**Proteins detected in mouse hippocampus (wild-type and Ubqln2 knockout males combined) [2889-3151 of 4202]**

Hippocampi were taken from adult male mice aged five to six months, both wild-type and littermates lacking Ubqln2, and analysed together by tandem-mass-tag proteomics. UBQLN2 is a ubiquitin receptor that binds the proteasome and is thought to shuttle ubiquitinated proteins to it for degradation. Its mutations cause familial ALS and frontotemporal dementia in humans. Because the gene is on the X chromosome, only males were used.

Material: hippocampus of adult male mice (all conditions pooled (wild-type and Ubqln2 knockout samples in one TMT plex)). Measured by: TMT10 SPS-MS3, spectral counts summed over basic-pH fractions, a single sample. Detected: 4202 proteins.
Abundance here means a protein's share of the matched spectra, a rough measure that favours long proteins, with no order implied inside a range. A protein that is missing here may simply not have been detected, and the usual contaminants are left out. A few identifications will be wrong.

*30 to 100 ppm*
* Aamp (Angio-associated migratory cell protein)
* Acot1 (Acyl-coenzyme A thioesterase 1)
* Acox3 (Peroxisomal acyl-coenzyme A oxidase 3)
* Acvr1b (Activin receptor type-1B)
* Adck5 (Uncharacterized aarF domain-containing protein kinase 5)
* Akr1e2 (1,5-anhydro-D-fructose reductase)
* Alpl (Alkaline phosphatase, tissue-nonspecific isozyme)
* Ankrd29 (Ankyrin repeat domain 29)
* Ano3 (Anoctamin-3)
* Apc2 (Adenomatous polyposis coli protein 2)
* Aplp2 (Amyloid beta precursor like protein 2)
* Asph (Aspartyl/asparaginyl beta-hydroxylase)
* Atg3 (Ubiquitin-like-conjugating enzyme ATG3)
* Atg4c (Cysteine protease ATG4C)
* Azi2 (5-azacytidine-induced protein 2)
* Bag2 (BAG family molecular chaperone regulator 2)
* Bcl7a (B-cell CLL/lymphoma 7 protein family member A)
* Bin2 (Bridging integrator 2)
* Bltp2 (Bridge-like lipid transfer protein family member 2)
* Bltp3a (MKIAA4127 protein)
* Blvrb (Flavin reductase (NADPH))
* Bmpr2 (Bone morphogenetic protein receptor type-2)
* Btf3 (Transcription factor BTF3)
* C2cd4c (C2 calcium-dependent domain-containing protein 4C)
* Caap1 (Caspase activity and apoptosis inhibitor 1)
* Cast (Calpastatin)
* Ccdc141 (Coiled-coil domain-containing protein 141)
* Ccdc149 (Coiled-coil domain containing 149)
* Ccdc50 (Coiled-coil domain-containing protein 50)
* Ccz1 (Vacuolar fusion protein CCZ1 homolog)
* Cd99l2 (CD99 antigen-like protein 2)
* Cdk14 (Cyclin-dependent kinase 14)
* Cdk9 (Cyclin-dependent kinase 9)
* Cds2 (Phosphatidate cytidylyltransferase 2)
* Cep97 (Centrosomal protein of 97 kDa)
* Chdh (Choline dehydrogenase, mitochondrial)
* Clpp (ATP-dependent Clp protease proteolytic subunit, mitochondrial)
* Clvs2 (Clavesin-2)
* Cntn4 (Contactin-4)
* Cpm (Carboxypeptidase M)
* Crebbp (Histone lysine acetyltransferase CREBBP)
* Csnk1g3 (Casein kinase I isoform gamma-3)
* Dact3 (Dapper homolog 3)
* Ddhd1 (Phospholipase DDHD1)
* Dek (Protein DEK)
* Dennd10 (DENN domain-containing protein 10)
* Des (Desmin)
* Dhx36 (ATP-dependent DNA/RNA helicase DHX36)
* Dnajc16 (DnaJ homolog subfamily C member 16)
* Dnajc9 (DnaJ homolog subfamily C member 9)
* Dnmt1 (DNA (cytosine-5)-methyltransferase 1)
* Dpp8 (Dipeptidyl peptidase 8)
* Efnb3 (Ephrin-B3)
* Eif2b4 (Translation initiation factor eIF2B subunit delta)
* Eif4enif1 (Eukaryotic translation initiation factor 4E transporter)
* Elac2 (Zinc phosphodiesterase ELAC protein 2)
* Emb (Embigin)
* Enpp6 (Glycerophosphocholine cholinephosphodiesterase ENPP6)
* Ephb3 (Ephrin type-B receptor 3)
* Erap1 (Endoplasmic reticulum aminopeptidase 1)
* Ero1a (ERO1-like protein alpha)
* Evi5l (Ecotropic viral integration site 5 like)
* Exoc6 (Exocyst complex component 6)
* F3 (Tissue factor)
* Faim (Fas apoptotic inhibitory molecule 1)
* Fam184a (Family with sequence similarity 184, member A)
* Fbxo38 (F-box only protein 38)
* Fermt3 (Fermitin family homolog 3)
* Fhl2 (Four and a half LIM domains protein 2)
* Fig4 (Polyphosphoinositide phosphatase)
* Flrt3 (Leucine-rich repeat transmembrane protein FLRT3)
* Fndc3a (Fibronectin type-III domain-containing protein 3A)
* Frmd4a (FERM domain-containing protein 4A)
* Frmd8 (FERM domain-containing protein 8)
* Ftl1 (Ferritin light chain 1)
* Fyco1 (FYVE and coiled-coil domain-containing protein 1)
* Gabra3 (Gamma-aminobutyric acid receptor subunit alpha-3)
* Gas2l1 (GAS2-like protein 1)
* Gc (Vitamin D-binding protein)
* Gfus (GDP-L-fucose synthase)
* Gipc1 (PDZ domain-containing protein GIPC1)
* Gns (N-acetylglucosamine-6-sulfatase)
* Golph3 (Golgi phosphoprotein 3)
* Gorab (RAB6-interacting golgin)
* Gpt2 (Alanine aminotransferase 2)
* Grb14 (Growth factor receptor-bound protein 14)
* Grk6 (G protein-coupled receptor kinase 6)
* Grm8 (Metabotropic glutamate receptor 8)
* Gys1 (Glycogen [starch] synthase, muscle)
* H1-5 (Histone H1.5)
* Hcn2 (Potassium/sodium hyperpolarization-activated cyclic nucleotide-gated channel 2)
* Hexb (Beta-hexosaminidase subunit beta)
* Hlcs (Biotin--protein ligase)
* Hpx (Hemopexin)
* Hsd17b8 ((3R)-3-hydroxyacyl-CoA dehydrogenase)
* Hsdl2 (Hydroxysteroid dehydrogenase-like protein 2)
* Hspa13 (Heat shock 70 kDa protein 13)
* Ica1l (Islet cell autoantigen 1-like protein)
* Ildr2 (Immunoglobulin-like domain-containing receptor 2)
* Ints1 (Integrator complex subunit 1)
* Irf2bp2 (Interferon regulatory factor 2-binding protein 2)
* Irgm1 (Immunity-related GTPase family M protein 1)
* Irs1 (Insulin receptor substrate 1)
* Itfg2 (KICSTOR complex protein ITFG2)
* Itga6 (Integrin alpha-6)
* Itgam (Integrin alpha-M)
* Kcnb2 (Potassium voltage-gated channel subfamily B member 2)
* Kctd8 (BTB/POZ domain-containing protein KCTD8)
* Kptn (KICSTOR complex protein kaptin)
* Kyat1 (Kynurenine--oxoglutarate transaminase 1)
* Lamb1 (Laminin subunit beta-1)
* Larp4 (La-related protein 4)
* Lpgat1 (Acyl-CoA:lysophosphatidylglycerol acyltransferase 1)
* Lpp (Lipoma-preferred partner homolog)
* Lrrc57 (Leucine-rich repeat-containing protein 57)
* Lrrc59 (Leucine-rich repeat-containing protein 59)
* Lrrc8c (Volume-regulated anion channel subunit LRRC8C)
* Lrrfip1 (Leucine-rich repeat flightless-interacting protein 1)
* Lrtm2 (Leucine-rich repeat and transmembrane domain-containing protein 2)
* Lztr1 (Leucine-zipper-like transcriptional regulator 1)
* Mapda (N6-Methyl-AMP deaminase)
* Marcksl1 (MARCKS-related protein)
* Mctp1 (Multiple C2 and transmembrane domain-containing protein 1)
* Mdga2 (MAM domain-containing glycosylphosphatidylinositol anchor protein 2)
* Mertk (Tyrosine-protein kinase Mer)
* Mrpl38 (Large ribosomal subunit protein mL38)
* Mrps27 (Small ribosomal subunit protein mS27)
* Mrps35 (Small ribosomal subunit protein mS35)
* Mrps6 (Small ribosomal subunit protein bS6m)
* Mrps9 (Small ribosomal subunit protein uS9m)
* Msh6 (DNA mismatch repair protein Msh6)
* Myl6b (Myosin light chain 6B)
* Ncor1 (Nuclear receptor corepressor 1)
* Ndufaf1 (Complex I intermediate-associated protein 30, mitochondrial)
* Necab1 (N-terminal EF-hand calcium-binding protein 1)
* Ngly1 (Peptide-N(4)-(N-acetyl-beta-glucosaminyl)asparagine amidase)
* Nmt2 (Glycylpeptide N-tetradecanoyltransferase 2)
* Npdc1 (Neural proliferation differentiation and control protein 1)
* Nt5c1a (Cytosolic 5'-nucleotidase 1A)
* Nt5c3b (7-methylguanosine phosphate-specific 5'-nucleotidase)
* Ntng1 (Netrin-G1)
* Nub1 (NEDD8 ultimate buster 1)
* Nucks1 (Nuclear ubiquitous casein and cyclin-dependent kinase substrate 1)
* Nup107 (Nuclear pore complex protein Nup107)
* Ogfrl1 (Opioid growth factor receptor-like protein 1)
* Olfm2 (Noelin-2)
* Omg (Oligodendrocyte-myelin glycoprotein)
* Os9 (Protein OS-9)
* Papss2 (Bifunctional 3'-phosphoadenosine 5'-phosphosulfate synthase 2)
* Pcdh8 (Protocadherin-8)
* Pde11a (Dual 3',5'-cyclic-AMP and -GMP phosphodiesterase 11A)
* Pde1b (Dual specificity calcium/calmodulin-dependent 3',5'-cyclic nucleotide phosphodiesterase 1B)
* Pgls (6-phosphogluconolactonase)
* Pgs1 (CDP-diacylglycerol--glycerol-3-phosphate 3-phosphatidyltransferase, mitochondrial)
* Pi4k2a (Phosphatidylinositol 4-kinase type 2-alpha)
* Pigs (GPI-anchor transamidase component PIGS)
* Pisd (Phosphatidylserine decarboxylase proenzyme, mitochondrial)
* Pld3 (5'-3' exonuclease PLD3)
* Plekhm2 (Pleckstrin homology domain-containing family M member 2)
* Pls1 (Plastin-1)
* Poglut1 (Protein O-glucosyltransferase 1)
* Poldip2 (Polymerase delta-interacting protein 2)
* Ppm1g (Protein phosphatase 1G)
* Ppp1r37 (Protein phosphatase 1 regulatory subunit 37)
* Prodh (Proline dehydrogenase 1, mitochondrial)
* Prpf31 (U4/U6 small nuclear ribonucleoprotein Prp31)
* Ptprn (Receptor-type tyrosine-protein phosphatase-like N)
* Q8C8T6 (Myosin phosphatase Rho-interacting protein)
* Q9D9H8 (Mitochondrial protein C2orf69 homolog)
* Rab27b (Ras-related protein Rab-27B)
* Rab31 (Ras-related protein Rab-31)
* Rab33a (Ras-related protein Rab-33A)
* Rabgap1l (Rab GTPase-activating protein 1-like)
* Rai1 (Retinoic acid-induced protein 1)
* Rasgef1a (RasGEF domain family, member 1A)
* Rbfox3 (RNA binding protein fox-1 homolog 3)
* Rbm12b1 (RNA-binding protein 12B-A)
* Rbm17 (Splicing factor 45)
* Rbm4b (RNA-binding protein 4B)
* Rbm6 (RNA binding motif protein 6)
* Rc3h1 (Roquin-1)
* Rcc2 (Protein RCC2)
* Reep2 (Receptor expression-enhancing protein 2)
* Rgma (Repulsive guidance molecule A)
* Rheb (GTP-binding protein Rheb)
* Rilpl1 (RILP-like protein 1)
* Rnf25 (E3 ubiquitin-protein ligase RNF25)
* Rpap3 (RNA polymerase II-associated protein 3)
* Rps6kc1 (Ribosomal protein S6 kinase delta-1)
* Rtn4ip1 (NAD(P)H oxidoreductase RTN4IP1, mitochondrial)
* Rtn4rl2 (Reticulon-4 receptor-like 2)
* Samd14 (Sterile alpha motif domain-containing protein 14)
* Samd4b (Protein Smaug homolog 2)
* Sarnp (SAP domain-containing ribonucleoprotein)
* Scaf11 (MKIAA3013 protein)
* Scfd2 (Sec1 family domain-containing protein 2)
* Scn3a (Sodium channel protein type 3 subunit alpha)
* Sec14l1 (SEC14-like protein 1)
* Sec24d (SEC24 homolog D, COPII coat complex component)
* Seh1l (Nucleoporin SEH1)
* Senp7 (Sentrin-specific protease 7)
* Sfr1 (Swi5-dependent recombination DNA repair protein 1 homolog)
* Sh3bp1 (SH3 domain-binding protein 1)
* Shmt1 (Serine hydroxymethyltransferase, cytosolic)
* Sirt5 (NAD-dependent protein deacylase sirtuin-5, mitochondrial)
* Slc16a7 (Monocarboxylate transporter 2)
* Slc22a23 (Solute carrier family 22 member 23)
* Slc25a18 (Mitochondrial glutamate carrier 2)
* Smpd1 (Sphingomyelin phosphodiesterase)
* Snx17 (Sorting nexin-17)
* Srm (Spermidine synthase)
* Ssx2ip (Afadin- and alpha-actinin-binding protein)
* Strip2 (Striatin-interacting proteins 2)
* Stt3b (Dolichyl-diphosphooligosaccharide--protein glycosyltransferase subunit STT3B)
* Sugp1 (SURP and G-patch domain-containing protein 1)
* Svop (Synaptic vesicle 2-related protein)
* Swap70 (Switch-associated protein 70)
* Szt2 (KICSTOR complex protein SZT2)
* Tab1 (TGF-beta-activated kinase 1 and MAP3K7-binding protein 1)
* Tapt1 (Transmembrane anterior posterior transformation protein 1)
* Tbc1d4 (TBC1 domain family member 4)
* Tbk1 (Serine/threonine-protein kinase TBK1)
* Tbl1xr1 (F-box-like/WD repeat-containing protein TBL1XR1)
* Tcp11l1 (T-complex protein 11-like protein 1)
* Tdrd7 (Tudor domain-containing protein 7)
* Tdrkh (Tudor and KH domain-containing protein)
* Tdrp (Testis development-related protein)
* Tex10 (Testis-expressed protein 10)
* Tfip11 (Tuftelin-interacting protein 11)
* Tiam2 (Rho guanine nucleotide exchange factor TIAM2)
* Tigar (Fructose-2,6-bisphosphatase TIGAR)
* Tlk1 (Serine/threonine-protein kinase tousled-like 1)
* Tmem33 (Transmembrane protein 33)
* Tmem87a (Transmembrane protein 87A)
* Tmx4 (Thioredoxin-related transmembrane protein 4)
* Tnfaip3 (Tumor necrosis factor alpha-induced protein 3)
* Tom1 (Target of Myb1 membrane trafficking protein)
* Trappc11 (Trafficking protein particle complex subunit 11)
* Trmt1l (tRNA (guanine(27)-N(2))-dimethyltransferase)
* Tro (Melanoma-associated antigen D1)
* Ttc1 (Tetratricopeptide repeat protein 1)
* Ttc38 (Tetratricopeptide repeat protein 38)
* Ttyh3 (Protein tweety homolog 3)
* Tubgcp2 (Gamma-tubulin complex component 2)
* Tyro3 (Tyrosine-protein kinase receptor TYRO3)
* Ubap1 (Ubiquitin-associated protein 1)
* Ubxn1 (UBX domain-containing protein 1)
* Ubxn2b (UBX domain-containing protein 2B)
* Uckl1 (Uridine-cytidine kinase-like 1)
* Ulk1 (Serine/threonine-protein kinase ULK1)
* Urgcp (Up-regulator of cell proliferation)
* Urod (Uroporphyrinogen decarboxylase)
* Uros (Uroporphyrinogen-III synthase)
* Usp33 (Ubiquitin carboxyl-terminal hydrolase 33)
* Usp35 (ubiquitinyl hydrolase 1)
* Vps33a (Vacuolar protein sorting-associated protein 33A)
* Wbp4 (WW domain-binding protein 4)
* Wdr19 (WD repeat-containing protein 19)
* Wdr41 (WD repeat-containing protein 41)
* Zfand2b (AN1-type zinc finger protein 2B)
* Zfr2 (Zinc finger RNA binding protein 2)
* Zfyve19 (Abscission/NoCut checkpoint regulator)
* Zmpste24 (CAAX prenyl protease 1 homolog)